**RANBP1 Ran-specific GTPase-activating protein in Homo sapiens [P43487] (entries 1 to 249 of 1247)**

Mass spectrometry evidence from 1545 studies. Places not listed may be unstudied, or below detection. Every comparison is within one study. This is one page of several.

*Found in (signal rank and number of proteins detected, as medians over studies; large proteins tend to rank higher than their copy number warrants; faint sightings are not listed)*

- telencephalic organoids [no. 26 of 5900 (1 study)]
- SK-N-BE(2)-C cells [no. 50 of 4700 (1 study)]
- Merkel cell carcinoma xenograft tumor (Homo sapiens with Mus musculus) [no. 83 of 11000 (1 study)]
- double-positive cells [no. 67 of 5800 (1 study)]
- K562 cells [no. 73 of 5900 (23 studies, middle half 44 to 150)]
- SQ20B cells [no. 55 of 3200 (1 study)]
- HEK293 Flp-In cells [no. 94 of 8400 (1 study)]
- lymphoma cell lines [no. 120 of 9100 (1 study)]
- Flp-In 293 cells [no. 110 of 7700 (1 study)]
- QBI-293 cells [no. 110 of 7000 (1 study)]
- OV81.2 cells [no. 120 of 7200 (1 study)]
- SW1990 cells [no. 120 of 7000 (1 study)]
- neurons [no. 110 of 5800 (1 study)]
- OMM2.5 cells [no. 91 of 3400 (1 study)]
- IMR-32 cells [no. 96 of 3200 (1 study)]
- JSQ-3 cells [no. 100 of 3300 (1 study)]
- NT2-D1 cells [no. 130 of 4800 (1 study)]
- LUHMES cells [no. 130 of 4700 (2 studies, 92 to 160)]
- KARPAS-45 cells [no. 110 of 3400 (1 study)]
- HCT-15 cells [no. 150 of 5900 (2 studies, 42 to 250)]
- epithelial cells [no. 100 of 2900 (1 study)]
- hESC-derived organoids [no. 170 of 7200 (1 study)]
- imBMEP-A cells [no. 120 of 3500 (1 study)]
- SK-MEL-147 cells [no. 180 of 8000 (1 study)]
- JeKo-1 cells [no. 150 of 5500 (1 study)]
- DU145 cells [no. 160 of 6200 (2 studies, 150 to 170)]
- Huh7 xenograft tumor (Homo sapiens with Mus musculus) [no. 140 of 4400 (1 study)]
- aortic smooth muscle cells [no. 160 of 5300 (1 study)]
- P12-ICHIKAWA cells [no. 130 of 3300 (1 study)]
- A431 cells [no. 180 of 6200 (4 studies, 140 to 940)]
- 451Lu cells [no. 140 of 4000 (1 study)]
- hematopoietic stem cells [no. 140 of 3500 (1 study)]
- BLM cells [no. 210 of 7700 (1 study)]
- CCRF-CEM cells [no. 150 of 3600 (1 study)]
- MAST109 cells [no. 240 of 8700 (1 study)]
- OCI cells [no. 140 of 2900 (1 study)]
- CaOV3 cells [no. 180 of 5000 (1 study)]
- 1321N1 cells [no. 260 of 11000 (1 study)]
- HEK293 cells [no. 180 of 5300 (54 studies, middle half 130 to 240)]
- mammary xenograft tumor (Homo sapiens with Mus musculus) [no. 230 of 8100 (1 study)]
- KM12C cells [no. 220 of 6800 (1 study)]
- BE(2)-C cells [no. 190 of 5400 (2 studies, 83 to 300)]
- PEER cells [no. 150 of 3400 (1 study)]
- 293T cells (Homo sapiens with Severe acute respiratory syndrome coronavirus 2) [no. 230 of 7600 (1 study)]
- Jurkat cells [no. 200 of 5600 (19 studies, middle half 130 to 270)]
- HPB-ALL cells [no. 150 of 3200 (1 study)]
- Huh7 cells (Homo sapiens with Poliovirus) [no. 110 of 1800 (1 study)]
- hCMEC/D3 cells [no. 200 of 5500 (2 studies)]
- Ewing sarcoma cells [no. 230 of 7300 (1 study)]
- neural progenitor cells [no. 210 of 5700 (5 studies, 80 to 490)]
- HMEC-1 cells [no. 160 of 3300 (1 study)]
- HGEK-16 gingival keratinocytes (Homo sapiens with Aggregatibacter aphrophilus) [no. 160 of 3300 (1 study)]
- cholangiocytes [no. 240 of 7500 (1 study)]
- LPS141 cells [no. 230 of 6600 (1 study)]
- SK-N-SH cells (Homo sapiens with Severe acute respiratory syndrome coronavirus 2) [no. 200 of 4600 (1 study)]
- SH-SY5Y cells [no. 240 of 7100 (16 studies, middle half 180 to 340)]
- SUP-T1 cells [no. 150 of 2700 (2 studies, 110 to 190)]
- ALL-SIL cells [no. 170 of 3300 (1 study)]
- COR-L24 cells [no. 270 of 8500 (1 study)]
- SU-DIPGXIII cells [no. 150 of 2600 (1 study)]
- 293T cells [no. 220 of 5400 (2 studies, 190 to 250)]
- HEK293A cells [no. 200 of 4400 (1 study)]
- HGEK-16 gingival keratinocytes (Homo sapiens with Aggregatibacter actinomycetemcomitans) [no. 170 of 3300 (1 study)]
- trophectoderm-like cells [no. 280 of 8600 (1 study)]
- HUVEC-CS cells [no. 230 of 5900 (1 study)]
- A431/CCKBR cells [no. 180 of 3500 (1 study)]
- AC16 cells [no. 250 of 6500 (2 studies, 200 to 290)]
- Huh7 cells (Homo sapiens with Zika virus) [no. 130 of 1800 (1 study)]
- HGEK-16 gingival keratinocytes [no. 170 of 3100 (1 study)]
- MOLM-13 cells [no. 210 of 4800 (4 studies, 74 to 450)]
- HMy2.C1R cells [no. 270 of 7700 (1 study)]
- WPMY-1 cells [no. 170 of 3100 (1 study)]
- LS180 cells [no. 330 of 11000 (1 study)]
- neural stem cells [no. 290 of 8400 (2 studies, 180 to 400)]
- EGI-1 cells [no. 240 of 5800 (1 study)]
- KM12SM cells [no. 260 of 6700 (1 study)]
- HEK293T cells (Homo sapiens with Severe acute respiratory syndrome coronavirus 2) [no. 230 of 5200 (1 study)]
- Mast97 cells [no. 300 of 8700 (1 study)]
- H9 embryonic stem cells [no. 220 of 4600 (1 study)]
- HK-2 cells (Homo sapiens with Severe acute respiratory syndrome coronavirus 2) [no. 210 of 4300 (1 study)]
- HGEK-16 gingival keratinocytes (Homo sapiens with Aggregatibacter aphrophilus with Aggregatibacter actinomycetemcomitans) [no. 190 of 3300 (1 study)]
- SK-HEP-1 cells [no. 200 of 3600 (1 study)]
- KCNR cells [no. 310 of 8700 (1 study)]
- HT-29 cells [no. 280 of 7100 (6 studies, 72 to 640)]
- HEL cells [no. 240 of 5500 (1 study)]
- LS174T cells [no. 230 of 4700 (2 studies, 220 to 240)]
- AMO-1 cells [no. 210 of 3900 (2 studies, 180 to 240)]
- NALM-6 cells [no. 300 of 8100 (1 study)]
- HEK293T cells [no. 240 of 4700 (50 studies, middle half 130 to 390)]
- MM.1S cells [no. 260 of 5600 (8 studies, middle half 210 to 420)]
- LOUCY cells [no. 210 of 3600 (1 study)]
- PLB-985 cells [no. 260 of 5900 (1 study)]
- Flp-In T-REx 293 cells [no. 310 of 8300 (1 study)]
- OCI-AML2 cells [no. 270 of 6100 (1 study)]
- BeWo b30 cells [no. 220 of 4000 (1 study)]
- SCC61 cells [no. 200 of 3300 (1 study)]
- RS4;11 cells [no. 270 of 5800 (1 study)]
- KG-1a cells [no. 280 of 6000 (1 study)]
- HK-2 cells [no. 240 of 4600 (2 studies, 100 to 390)]
- SUIT-2 cells [no. 180 of 2500 (1 study)]
- RCC4 cells [no. 290 of 6300 (1 study)]
- iPSC-derived cardiomyocyte differentiation culture [no. 240 of 4400 (1 study)]
- NCI-H1650 cells [no. 210 of 3300 (1 study)]
- T-REx-293 cells [no. 310 of 7100 (2 studies, 250 to 380)]
- LM3 cells [no. 270 of 5300 (1 study)]
- A2780 cells [no. 290 of 6100 (4 studies, 260 to 390)]
- HPDE cells [no. 190 of 2500 (1 study)]
- MOLT-16 cells [no. 220 of 3400 (1 study)]
- A549-ACE2 cells (Homo sapiens with Severe acute respiratory syndrome-related coronavirus) [no. 290 of 5700 (1 study)]
- U1 cells (Homo sapiens with Human immunodeficiency virus 1) [no. 310 of 6400 (1 study)]
- 143B cells [no. 260 of 4500 (1 study)]
- SW620 cells [no. 280 of 5000 (6 studies, 140 to 880)]
- PL-21 cells [no. 290 of 5700 (1 study)]
- A549-ACE2 cells (Homo sapiens with Severe acute respiratory syndrome coronavirus 2) [no. 290 of 5700 (3 studies, 290 to 1100)]
- H460 cells [no. 270 of 4800 (2 studies, 41 to 500)]
- neural stem cell spheroids [no. 200 of 2600 (1 study)]
- SCaBER cells [no. 290 of 5400 (1 study)]
- bone marrow reticulocytes [no. 160 of 1700 (1 study)]
- VCaP cells [no. 310 of 6300 (2 studies, 220 to 400)]
- SeAx cells [no. 230 of 3500 (1 study)]
- PeTa cells [no. 240 of 3700 (1 study)]
- H1975 cells [no. 220 of 3000 (1 study)]
- HSB-2 cells [no. 230 of 3300 (1 study)]
- AC16 cells (Homo sapiens with Severe acute respiratory syndrome coronavirus 2) [no. 260 of 4400 (1 study)]
- ACHN cells [no. 230 of 3400 (1 study)]
- ML-2 cells [no. 300 of 5800 (1 study)]
- pluripotent stem cells [no. 300 of 5600 (1 study)]
- MDA-MB-436 cells [no. 160 of 1600 (1 study)]
- OPM-2 cells [no. 360 of 8100 (1 study)]
- SEM cells [no. 360 of 8100 (1 study)]
- KG-1 cells [no. 310 of 6000 (1 study)]
- BEAS-2B cells [no. 200 of 2500 (3 studies, 190 to 270)]
- reticulocytes [no. 140 of 1200 (1 study)]
- SKM-1 cells [no. 320 of 6000 (1 study)]
- Ishikawa cells [no. 300 of 5400 (2 studies, 260 to 340)]
- NCI-H2030 cells [no. 310 of 5600 (2 studies, 280 to 340)]
- blastocyst [no. 310 of 5800 (1 study)]
- ME-1 cells [no. 310 of 5800 (1 study)]
- iPSC-derived myoblasts [no. 310 of 5700 (1 study)]
- LP-1 cells [no. 370 of 8100 (1 study)]
- SW48 cells [no. 240 of 3400 (1 study)]
- A549-ACE2 cells [no. 310 of 5700 (3 studies, 280 to 1200)]
- HL-60 cells [no. 280 of 4600 (6 studies, 82 to 840)]
- brain endothelial cells [no. 390 of 8500 (1 study)]
- SW480 cells [no. 340 of 6500 (9 studies, middle half 310 to 740)]
- T-ALL cells [no. 300 of 4800 (2 studies, 290 to 310)]
- A1847 cells [no. 280 of 4400 (1 study)]
- differentiated SH-SY5Y cells [no. 160 of 1300 (1 study)]
- C1R cells [no. 200 of 2200 (1 study)]
- Huh-7 Lunet cells [no. 220 of 2700 (1 study)]
- WM-266-4 cells [no. 220 of 2500 (1 study)]
- OCI-AML3 cells [no. 310 of 5100 (2 studies, 230 to 390)]
- SK-N-BE(2) cells [no. 350 of 6600 (2 studies, 260 to 440)]
- Kasumi-1 cells [no. 310 of 5000 (2 studies, 290 to 330)]
- endothelial colony forming cells [no. 400 of 8300 (1 study)]
- HCT116 cells [no. 320 of 5300 (33 studies, middle half 240 to 540)]
- EBC-1 cells [no. 310 of 5000 (2 studies)]
- frontal lobe [no. 240 of 3000 (1 study)]
- NB4 cells [no. 310 of 4900 (2 studies)]
- teratoma [no. 260 of 3400 (1 study)]
- ERα-CALUX cells [no. 310 of 4700 (1 study)]
- metastatic pancreatic ductal adenocarcinoma tumor [no. 370 of 7000 (1 study)]
- kidney endothelial cells [no. 410 of 8500 (1 study)]
- 22Rv1 cells [no. 320 of 5000 (8 studies, middle half 220 to 420)]
- MV4-11 cells [no. 370 of 6700 (5 studies, 230 to 1000)]
- U-937 cells [no. 330 of 5400 (6 studies, 210 to 580)]
- HD-MB03 cells [no. 300 of 4300 (2 studies, 250 to 350)]
- SK-MEL-239 cells [no. 310 of 4700 (1 study)]
- VL-17A cells [no. 360 of 6100 (1 study)]
- GP2d cells [no. 360 of 6200 (1 study)]
- NLF cells [no. 270 of 3600 (1 study)]
- mobilized peripheral blood CD34+ cells [no. 420 of 8300 (1 study)]
- DAOY cells [no. 350 of 5900 (2 studies, 350 to 360)]
- WaGa cells (Homo sapiens with Merkel cell polyomavirus) [no. 300 of 4200 (1 study)]
- HMC3 cells [no. 420 of 8100 (2 studies, 74 to 760)]
- OVCAR-8 cells [no. 300 of 4100 (2 studies, 280 to 320)]
- Panc-1 cells [no. 360 of 5900 (6 studies, 160 to 430)]
- lung endothelial cells [no. 430 of 8500 (1 study)]
- MIA PaCa-2 cells [no. 330 of 5100 (11 studies, middle half 230 to 580)]
- NBL-S cells [no. 290 of 3900 (1 study)]
- MKL-1 cells (Homo sapiens with Merkel cell polyomavirus) [no. 290 of 3900 (1 study)]
- LN-18 cells [no. 220 of 2300 (1 study)]
- N/TERT keratinocytes [no. 320 of 4700 (1 study)]
- OCI-AML5 cells [no. 370 of 5900 (1 study)]
- JHOC-5 cells [no. 400 of 6900 (2 studies, 290 to 500)]
- A375 cells [no. 360 of 5600 (16 studies, middle half 270 to 420)]
- A375R cells [no. 360 of 5600 (1 study)]
- gingival fibroblasts (Homo sapiens with Human alphaherpesvirus 1) [no. 340 of 5200 (1 study)]
- microglia [no. 410 of 7200 (1 study)]
- NT2 cells [no. 380 of 6100 (2 studies, 100 to 650)]
- SKOV3-IP1 cells [no. 380 of 6300 (1 study)]
- Ramos cells [no. 330 of 4500 (5 studies, 220 to 430)]
- stem cell-derived islets [no. 330 of 4700 (1 study)]
- T24 cells [no. 320 of 4400 (4 studies, 200 to 480)]
- HEL92.1.7 cells [no. 370 of 5800 (1 study)]
- HPNE cells [no. 340 of 4900 (1 study)]
- pancreatic cancer cell lines [no. 290 of 3500 (1 study)]
- EOL-1 cells [no. 380 of 5900 (1 study)]
- IGROV1 cells [no. 360 of 5200 (1 study)]
- leukemic stem/progenitor cells [no. 440 of 7800 (1 study)]
- dental pulp stem cells [no. 330 of 4400 (1 study)]
- CD4+ CAR-T cells [no. 360 of 5100 (1 study)]
- Huh7 cells [no. 410 of 6500 (14 studies, middle half 220 to 520)]
- HT-1080 cells [no. 360 of 5000 (5 studies, 220 to 1100)]
- H1688 cells [no. 240 of 2200 (1 study)]
- ChiPS4 cells [no. 320 of 3900 (1 study)]
- DLD-1 cells [no. 320 of 3800 (9 studies, middle half 220 to 360)]
- HPAC cells [no. 250 of 2400 (1 study)]
- SD-1 cells [no. 390 of 5700 (1 study)]
- iPSC-derived neural stem cells (Homo sapiens with Dengue virus) [no. 200 of 1500 (1 study)]
- Caki-2 cells [no. 240 of 2100 (2 studies, 190 to 290)]
- T cells [no. 320 of 3700 (7 studies, 88 to 780)]
- pluripotent stem cell-derived neurons [no. 340 of 4100 (1 study)]
- bone marrow mesenchymal progenitor cells [no. 310 of 3500 (1 study)]
- NB1 cells [no. 480 of 8300 (2 studies, 370 to 600)]
- Huh7 cells (Homo sapiens with Severe acute respiratory syndrome coronavirus 2) [no. 410 of 5900 (2 studies, 230 to 590)]
- ES-2 cells [no. 370 of 4800 (1 study)]
- OVCAR-3 cells [no. 460 of 7300 (3 studies, 130 to 530)]
- HepG2 cells [no. 420 of 5800 (21 studies, middle half 330 to 660)]
- MCF7 cells [no. 360 of 4400 (34 studies, middle half 280 to 670)]
- MD55A3 cells [no. 480 of 7700 (1 study)]
- SK-N-SH cells (Homo sapiens with Japanese encephalitis virus) [no. 310 of 3200 (1 study)]
- cerebral organoids [no. 400 of 5400 (9 studies, middle half 360 to 510)]
- SK-N-SH cells (Homo sapiens with West Nile virus) [no. 310 of 3200 (1 study)]
- intrahepatic cholangiocarcinoma cell lines [no. 280 of 2700 (1 study)]
- A549 cells (Homo sapiens with Influenza B virus) [no. 400 of 5300 (1 study)]
- H1299 cells [no. 480 of 7300 (3 studies, 400 to 500)]
- HBEC3-KT cells [no. 380 of 4600 (1 study)]
- mammary epithelial and breast cancer cell lines [no. 370 of 4300 (1 study)]
- oral squamous cell carcinoma [no. 380 of 4600 (1 study)]
- SK-MEL-2 cells [no. 460 of 6600 (1 study)]
- Caki-1 cells [no. 270 of 2200 (3 studies, 250 to 530)]
- OMM2.3 cells [no. 330 of 3300 (1 study)]
- CD8+ CAR-T cells [no. 460 of 6400 (1 study)]
- liver endothelial cells [no. 520 of 8400 (1 study)]
- kidney organoids [no. 360 of 3800 (2 studies, 180 to 540)]
- SIG-M5 cells [no. 440 of 5800 (1 study)]
- induced pluripotent stem cells [no. 480 of 7000 (20 studies, middle half 320 to 700)]
- iPSC-derived midbrain dopaminergic neurons [no. 480 of 6800 (2 studies, 410 to 540)]
- lung adenocarcinoma cells [no. 490 of 7100 (2 studies, 290 to 690)]
- cardiac endothelial cells [no. 530 of 8400 (1 study)]
- Huh7 cells (Homo sapiens with MERS coronavirus) [no. 480 of 6900 (1 study)]
- Huh7 cells (Homo sapiens with Dengue virus) [no. 250 of 1800 (1 study)]
- myotubes [no. 340 of 3500 (2 studies, 300 to 390)]
- MDA-MB-468 cells [no. 440 of 5600 (5 studies, 240 to 630)]
- SaOS-2 cells [no. 490 of 7000 (1 study)]
- 786-O cells [no. 260 of 1900 (2 studies, 180 to 330)]
- WM239A cells [no. 500 of 7200 (1 study)]
- UT-7 cells [no. 450 of 5900 (1 study)]